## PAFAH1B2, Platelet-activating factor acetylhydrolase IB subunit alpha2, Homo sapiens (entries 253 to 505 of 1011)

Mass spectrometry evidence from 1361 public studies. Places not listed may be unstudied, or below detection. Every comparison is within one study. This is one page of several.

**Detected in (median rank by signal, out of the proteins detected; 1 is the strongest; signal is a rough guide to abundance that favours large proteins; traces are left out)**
platelets: rank 670 of 3300 (6 studies, 220 to 1700)
white matter: rank 650 of 3100 (4 studies, 360 to 1600)
T47D cells: rank 720 of 3800 (7 studies, 250 to 2200)
LNCaP cells: rank 900 of 6000 (7 studies, 430 to 1600)
HepAD38 cells: rank 780 of 4400 (1 study)
telencephalic organoids: rank 900 of 5900 (1 study)
skin: rank 660 of 3200 (10 studies, middle half 470 to 1100)
SK-OV-3 cells: rank 690 of 3400 (6 studies, 560 to 1300)
PANC-1 and stellate cell co-culture: rank 550 of 2200 (1 study)
cerebellum: rank 720 of 3700 (5 studies, 250 to 1000)
ABC-1 cells: rank 680 of 3300 (1 study)
NCI-H292 cells: rank 540 of 2000 (1 study)
neuroblastoma cells: rank 740 of 3800 (1 study)
colorectal adenoma: rank 860 of 5200 (2 studies, 640 to 1100)
astrocytes: rank 750 of 4000 (3 studies, 250 to 1100)
NCI-H1650 cells: rank 700 of 3300 (1 study)
seminal vesicle: rank 520 of 1800 (1 study)
mobilized peripheral blood CD34+ cells: rank 1100 of 8300 (1 study)
bone marrow mesenchymal stem cells: rank 760 of 4000 (3 studies, 230 to 1800)
AsPC-1 cells: rank 760 of 4000 (3 studies, 430 to 3300)
bone marrow: rank 750 of 3800 (2 studies, 690 to 810)
PSN1 cells: rank 1100 of 8900 (1 study)
ovarian tumor: rank 1000 of 7300 (3 studies, 190 to 1300)
H1688 cells: rank 570 of 2200 (1 study)
HaCaT cells: rank 690 of 3200 (8 studies, middle half 400 to 1300)
HEK293 cells: rank 940 of 5900 (47 studies, middle half 740 to 1400)
B-ALL cells: rank 520 of 1800 (1 study)
cerebral organoids: rank 930 of 5700 (8 studies, middle half 800 to 1100)
internal thoracic artery endothelial cells: rank 670 of 3000 (1 study)
hepatocyte-like cells: rank 700 of 3300 (1 study)
cardiac fibroblasts: rank 690 of 3200 (2 studies, 170 to 1200)
iPSC-derived midbrain progenitor cells: rank 1000 of 6700 (1 study)
dermal lymphatic endothelial cells: rank 840 of 4600 (1 study)
carotid atherosclerotic plaque: rank 680 of 3000 (2 studies, 430 to 920)
sperm: rank 830 of 4500 (6 studies, 340 to 2000)
prefrontal cortex: rank 490 of 1500 (2 studies, 290 to 680)
SW480 cells: rank 1000 of 6700 (8 studies, middle half 580 to 1200)
bone marrow reticulocytes: rank 520 of 1700 (1 study)
HEL92.1.7 cells: rank 940 of 5800 (1 study)
PC-3 cells: rank 950 of 5800 (10 studies, middle half 810 to 1300)
RPMI-8226 cells: rank 840 of 4500 (2 studies, 750 to 930)
OE19 cells: rank 720 of 3200 (1 study)
ES-2 cells: rank 880 of 4800 (1 study)
spinal cord: rank 360 of 820 (1 study)
enteroids: rank 1000 of 6300 (1 study)
dermal interstitial fluid: rank 450 of 1300 (1 study)
Capan-2 cells: rank 620 of 2400 (3 studies, 610 to 1100)
middle temporal gyrus: rank 720 of 3200 (1 study)
K562 cells: rank 1000 of 6200 (20 studies, middle half 830 to 1800)
CaOV3 cells: rank 900 of 5000 (1 study)
T-REx-293 cells: rank 1100 of 7100 (2 studies, 560 to 1600)
sensorimotor cortex: rank 720 of 3200 (1 study)
MV4-11 cells: rank 1000 of 6300 (6 studies, 200 to 2400)
left ventricle myocardium: rank 660 of 2700 (1 study)
LS1034 cells: rank 1100 of 7900 (1 study)
NCI-H2030 cells: rank 960 of 5600 (2 studies, 640 to 1300)
SEM cells: rank 1200 of 8100 (1 study)
frontal cortex: rank 760 of 3500 (6 studies, 560 to 1100)
leukemic stem/progenitor cells: rank 1100 of 7800 (1 study)
RPE1 cells: rank 710 of 3000 (5 studies, 270 to 1500)
iPSC-derived cardiac cells: rank 1100 of 6800 (1 study)
hippocampus: rank 840 of 4100 (4 studies, 460 to 1200)
podocytes: rank 640 of 2400 (1 study)
neural stem cell spheroids: rank 670 of 2600 (1 study)
SaOS-2 cells: rank 960 of 5400 (2 studies, 920 to 1000)
HCT116 cells: rank 930 of 4900 (33 studies, middle half 710 to 1100)
mesenchymal stem cells: rank 1000 of 6300 (3 studies, 600 to 1500)
SNU-475 cells: rank 430 of 1000 (1 study)
urinary bladder: rank 900 of 4600 (1 study)
A549 cells: rank 1100 of 6300 (27 studies, middle half 780 to 2500)
meningioma: rank 480 of 1300 (2 studies, 270 to 700)
MKL-1 cells (Homo sapiens with Merkel cell polyomavirus): rank 840 of 3900 (1 study)
bone marrow stromal cells: rank 710 of 2800 (2 studies, 480 to 940)
AML blasts: rank 1000 of 5800 (2 studies, 890 to 1100)
anus: rank 680 of 2600 (1 study)
cancer-associated fibroblasts: rank 1100 of 6700 (2 studies, 620 to 1600)
HMC3 cells: rank 1200 of 8100 (2 studies, 670 to 1800)
gingival fibroblasts (Homo sapiens with Human alphaherpesvirus 1): rank 970 of 5200 (1 study)
HepaRG cells: rank 640 of 2200 (3 studies, 450 to 930)
aortic smooth muscle cells: rank 980 of 5300 (1 study)
cortical organoids: rank 870 of 4100 (4 studies, 360 to 1900)
tumor-associated macrophages: rank 930 of 4700 (2 studies, 770 to 1100)
SU-DIPGXIII cells: rank 700 of 2600 (1 study)
drain fluid: rank 520 of 1500 (1 study)
NB4 cells: rank 960 of 4900 (2 studies, 650 to 1300)
Caco-2 cells: rank 920 of 4500 (7 studies, 150 to 1700)
Huh7 cells (Homo sapiens with Zika virus): rank 580 of 1800 (1 study)
MM1 cells: rank 1000 of 5600 (6 studies, 760 to 1300)
breast: rank 860 of 3900 (4 studies, 540 to 3700)
KM12 cells: rank 1100 of 6700 (1 study)
SW620 cells: rank 980 of 5000 (6 studies, 370 to 1700)
granulosa cells: rank 870 of 4000 (4 studies, 720 to 1100)
KG-1a cells: rank 1100 of 6000 (1 study)
femoral artery: rank 840 of 3600 (1 study)
synovial fibroblasts: rank 640 of 2200 (3 studies, 140 to 1200)
NIH:OVCAR-3 cells: rank 980 of 4900 (1 study)
jejunal enteroids: rank 1100 of 6700 (1 study)
kidney organoids: rank 870 of 3800 (2 studies, 720 to 1000)
mature monocyte-derived dendritic cells (Homo sapiens with human herpesvirus 1): rank 860 of 3800 (1 study)
SK-N-SH cells (Homo sapiens with Japanese encephalitis virus): rank 790 of 3200 (1 study)
colon mucosa: rank 860 of 3700 (4 studies, 590 to 2200)
MCF10A cells: rank 820 of 3400 (11 studies, middle half 630 to 1900)
EA.hy926 cells: rank 1300 of 7900 (2 studies, 460 to 2000)
BT40 cells: rank 960 of 4600 (1 study)
cardiac organoids: rank 1000 of 5200 (2 studies, 740 to 1300)
Huh7 cells (Homo sapiens with Poliovirus): rank 600 of 1800 (1 study)
HGEK-16 gingival keratinocytes (Homo sapiens with Aggregatibacter actinomycetemcomitans): rank 820 of 3300 (1 study)
HEL cells: rank 1100 of 5500 (1 study)
adipose-derived stem cells: rank 790 of 3100 (1 study)
jejunal mucosa: rank 1100 of 6400 (1 study)
SK-HEP-1 cells: rank 860 of 3600 (1 study)
MIA PaCa-2 cells: rank 1000 of 5000 (12 studies, middle half 650 to 1800)
air-liquid interface bronchial epithelial cultures (Homo sapiens with Rhinovirus C): rank 620 of 1900 (1 study)
RD cells: rank 1300 of 7700 (2 studies, 440 to 2100)
cartilage chondrocytes: rank 790 of 3100 (1 study)
U251 cells: rank 1100 of 5400 (3 studies, 990 to 2000)
WPMY-1 cells: rank 800 of 3100 (1 study)
astrocytes (Homo sapiens with Human immunodeficiency virus 1 with Severe acute respiratory syndrome coronavirus 2): rank 1100 of 5600 (1 study)
endometrium: rank 910 of 4000 (1 study)
SK-N-SH cells (Homo sapiens with West Nile virus): rank 820 of 3200 (1 study)
MNT-1 cells: rank 1100 of 5800 (2 studies, 870 to 1300)
HepG2 cells: rank 1200 of 6400 (18 studies, middle half 710 to 1900)
A431 cells: rank 1100 of 6200 (4 studies, 630 to 2900)
differentiated SH-SY5Y cells: rank 530 of 1300 (1 study)
exocrine pancreas: rank 1100 of 5800 (2 studies, 780 to 1400)
RCC4 cells: rank 1200 of 6300 (1 study)
cytotrophoblast progenitor cells: rank 790 of 2900 (1 study)
rectal cancer: rank 930 of 4000 (1 study)
placenta: rank 660 of 2000 (2 studies, 400 to 910)
glioma stem cells: rank 1200 of 7000 (3 studies, 210 to 1400)
stratum corneum: rank 870 of 3500 (1 study)
pericytes: rank 1200 of 6500 (1 study)
peripheral blood leukemia cells: rank 1100 of 5600 (3 studies, 1100 to 1200)
kidney tubular epithelial cells: rank 1400 of 9200 (1 study)
low-grade serous ovarian carcinoma cell lines: rank 1100 of 5500 (1 study)
Hs 766T cells: rank 730 of 2400 (2 studies, 640 to 820)
occipital artery: rank 960 of 4200 (1 study)
H1944 cells: rank 770 of 2700 (1 study)
primary hepatocytes: rank 1000 of 4900 (3 studies, 1000 to 1600)
22Rv1 cells: rank 1100 of 5100 (8 studies, middle half 810 to 1500)
Ramos cells: rank 1000 of 4500 (5 studies, 890 to 1700)
HK-2 cells: rank 1000 of 4600 (2 studies, 620 to 1400)
brain microvascular endothelial cells: rank 1000 of 4900 (5 studies, 830 to 1400)
semen: rank 530 of 1300 (2 studies, 420 to 640)
tumor pericytes: rank 1100 of 5600 (1 study)
dental pulp: rank 450 of 870 (1 study)
pancreas: rank 1000 of 4500 (5 studies, 530 to 2500)
chronic lymphocytic leukemia cells: rank 940 of 3800 (3 studies, 260 to 1100)
AGS cells: rank 1100 of 5300 (3 studies, 1100 to 1400)
breast tumor: rank 920 of 3700 (8 studies, middle half 730 to 1100)
CD34+ bone marrow cells: rank 980 of 4100 (1 study)
skin fibroblasts: rank 1000 of 4300 (8 studies, middle half 730 to 1400)
THP-1 cells (Homo sapiens with Mycobacterium marinum): rank 850 of 3100 (1 study)
frontal lobe: rank 840 of 3000 (1 study)
colon goblet cells: rank 1300 of 6800 (1 study)
peripheral blood AML blasts: rank 1100 of 5500 (1 study)
MDA-MB-231 cells: rank 1000 of 4200 (37 studies, middle half 610 to 1600)
colon organoids: rank 900 of 3300 (3 studies, 590 to 970)
temporal lobe: rank 950 of 3800 (1 study)
bone marrow mesenchymal stromal cells: rank 1100 of 4800 (2 studies, 820 to 1300)
DLD-1 cells: rank 1000 of 4200 (8 studies, middle half 630 to 1100)
ECRF24 cells: rank 900 of 3300 (1 study)
CD34+ hematopoietic stem/progenitor cells: rank 1300 of 7000 (1 study)
bronchial epithelial cells: rank 950 of 3700 (3 studies, 510 to 2100)
Jurkat cells: rank 1200 of 5900 (18 studies, middle half 950 to 1700)
cerebellar cortex: rank 530 of 1100 (2 studies, 220 to 830)
SK-N-SH cells: rank 900 of 3300 (1 study)
3D intestinal model (Homo sapiens with Entamoeba histolytica): rank 550 of 1200 (1 study)
CD8+ T cell clones: rank 840 of 2800 (1 study)
trophectoderm-like cells: rank 1500 of 8600 (1 study)
glioblastoma stem cells: rank 920 of 3400 (1 study)
keratinocytes: rank 1000 of 4100 (6 studies, 430 to 1300)
infrarenal aorta: rank 770 of 2300 (1 study)
LM3 cells: rank 1200 of 5300 (1 study)
MRC-5 cells (Homo sapiens with Simian adenovirus Y25 with Severe acute respiratory syndrome coronavirus 2): rank 1200 of 5900 (1 study)
A549 cells (Homo sapiens with Severe acute respiratory syndrome coronavirus 2): rank 1000 of 4100 (4 studies, 700 to 2800)
mural thrombus: rank 670 of 1700 (1 study)
olfactory mucosa: rank 940 of 3300 (1 study)
surgical drain fluid: rank 670 of 1700 (1 study)
ERα-CALUX cells: rank 1100 of 4700 (1 study)
JHOC-5 cells: rank 1400 of 6900 (2 studies, 660 to 2100)
Huh1 cells: rank 1300 of 5900 (2 studies, 590 to 1900)
C3A cells: rank 960 of 3400 (1 study)
NCI-H838 cells: rank 920 of 3100 (1 study)
H4 neuroglioma cells: rank 970 of 3500 (1 study)
CFPAC-1 cells: rank 770 of 2200 (2 studies, 750 to 790)
intrahepatic cholangiocarcinoma cell lines: rank 850 of 2700 (1 study)
Caki-1 cells: rank 780 of 2200 (3 studies, 510 to 1300)
left ventricle: rank 1200 of 5000 (5 studies, 590 to 1800)
UT-7 cells: rank 1300 of 5900 (1 study)
THP-1 cells: rank 1100 of 4800 (14 studies, middle half 810 to 1600)
left atrium: rank 1200 of 5300 (1 study)
iPSC-derived neuronal cells: rank 1500 of 7600 (1 study)
SET-2 cells: rank 1300 of 5900 (1 study)
lung: rank 950 of 3200 (10 studies, middle half 880 to 1400)
iPSC-derived midbrain dopaminergic neurons: rank 1400 of 6800 (2 studies, 390 to 2400)
HEK293A cells: rank 1100 of 4400 (1 study)
exocrine pancreas parenchyma: rank 830 of 2500 (1 study)
mammary gland: rank 520 of 950 (1 study)
liver metastasis: rank 1400 of 7000 (1 study)
U2OS cells: rank 1200 of 5200 (18 studies, middle half 1000 to 2000)
iPSC-derived macrophages: rank 1100 of 4500 (4 studies, 490 to 2800)
blood neutrophils: rank 1100 of 3900 (8 studies, middle half 530 to 1700)
MKN cells: rank 800 of 2200 (1 study)
gastric tumor tissue: rank 650 of 1500 (1 study)
SUIT-2 cells: rank 810 of 2300 (2 studies, 810 to 820)
Huh7 cells: rank 1400 of 7200 (11 studies, middle half 790 to 2900)
OMM2.5 cells: rank 980 of 3400 (1 study)
AMO-1 cells: rank 1100 of 3900 (2 studies, 370 to 1800)
sonicate fluid: rank 890 of 2700 (1 study)
MO3.13 cells: rank 870 of 2600 (2 studies, 560 to 1200)
iPSC-derived neural stem cells (Homo sapiens with Dengue virus): rank 660 of 1500 (1 study)
A1847 cells: rank 1100 of 4400 (1 study)
skeletal muscle organoids: rank 520 of 920 (1 study)
duodenum: rank 660 of 1500 (1 study)
HCA2 fibroblasts: rank 760 of 2000 (1 study)
H292 cells: rank 710 of 1700 (1 study)
MCF-7 cells: rank 1100 of 4200 (31 studies, middle half 650 to 1900)
KARPAS-45 cells: rank 1000 of 3400 (1 study)
A673 cells: rank 1300 of 5900 (2 studies, 570 to 2100)
Mono-Mac-6 cells: rank 1300 of 6000 (1 study)
DKFZ-BT40 cells: rank 1300 of 5600 (1 study)
meninges: rank 920 of 2800 (2 studies, 840 to 990)
UPMM2 cells: rank 950 of 3000 (1 study)
EOL-1 cells: rank 1300 of 5900 (1 study)
amnion: rank 800 of 2100 (1 study)
NLF cells: rank 1000 of 3600 (1 study)
monocyte-derived macrophages: rank 1200 of 4300 (9 studies, middle half 900 to 1200)
BLM cells: rank 1500 of 7700 (1 study)
bone marrow leukemic blasts: rank 820 of 2200 (1 study)
3D intestinal model: rank 580 of 1100 (1 study)
pancreatic duct-like organoids: rank 1300 of 5200 (2 studies, 530 to 2000)
thymus: rank 980 of 3100 (1 study)
brainstem: rank 1100 of 4000 (1 study)
SW48 cells: rank 1000 of 3400 (1 study)
endometrial stromal cells: rank 640 of 1300 (1 study)
iPSC-derived neural cells: rank 1600 of 8300 (1 study)
neutrophils: rank 1000 of 3200 (3 studies, 330 to 1500)
786-O cells: rank 720 of 1600 (3 studies, 56 to 860)
mitral valve: rank 980 of 3000 (1 study)
monocytes: rank 980 of 3000 (3 studies, 580 to 1800)
liver sinusoidal endothelial cells: rank 1500 of 6800 (1 study)
HBEC3-KT cells: rank 1200 of 4600 (1 study)
ACHN cells: rank 1100 of 3400 (1 study)
NB1 cells: rank 1600 of 8300 (2 studies, 280 to 3000)
RS4;11 cells: rank 1400 of 5800 (1 study)
embryonic stem cells: rank 1500 of 7100 (6 studies, 690 to 4200)
RERF-LC-KJ cells: rank 1000 of 3300 (1 study)
Huh-7 Lunet cells: rank 940 of 2700 (1 study)
fibroblasts: rank 1200 of 4700 (3 studies, 430 to 1400)
right atrial appendage: rank 1100 of 3900 (1 study)
esophageal epithelium: rank 910 of 2500 (1 study)
monocytes (Homo sapiens with Zika virus): rank 980 of 2800 (1 study)